# Bos taurus PTX3 – Pentraxin-related protein PTX3

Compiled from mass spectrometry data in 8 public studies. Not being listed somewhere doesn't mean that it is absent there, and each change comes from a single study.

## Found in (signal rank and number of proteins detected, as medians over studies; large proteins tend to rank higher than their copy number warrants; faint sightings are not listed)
corpus luteum; rank 230 of 1700 (1 study)
cumulus cells; rank 440 of 2100 (1 study)
blood serum; rank 190 of 400 (1 study)
milk somatic cells; rank 630 of 1500 (1 study)
submandibular gland; rank 900 of 3100 (1 study)
testis; rank 2900 of 4400 (1 study)

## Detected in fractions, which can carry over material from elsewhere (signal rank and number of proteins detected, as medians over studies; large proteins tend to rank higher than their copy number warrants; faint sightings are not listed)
fetal bovine serum, small extracellular vesicles; rank 190 of 800 (1 study)

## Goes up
dexamethasone vs untreated, in culture medium of knee articular cartilage explants from 1-2-week-old calves: 5.5× (n=3)
dexamethasone vs none, both with cytokines, in culture medium of knee articular cartilage explants from 1-2-week-old calves: 10× (n=3)
dexamethasone vs none, both with injury plus cytokines, in culture medium of knee articular cartilage explants from 1-2-week-old calves: 4.7× (n=3)

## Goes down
estrous cycle day 8-12 vs day 5-7, in corpus luteum of German Fleckvieh dairy cows: 3× (n=8)
heat inactivation after EV depletion vs no heat inactivation, in small extracellular vesicles isolated by ultracentrifugation from foetal bovine serum: 2.7× (n=3)
heat inactivation after EV depletion vs heat inactivation before EV depletion, in small extracellular vesicles isolated by ultracentrifugation from foetal bovine serum: 2.8× (n=3)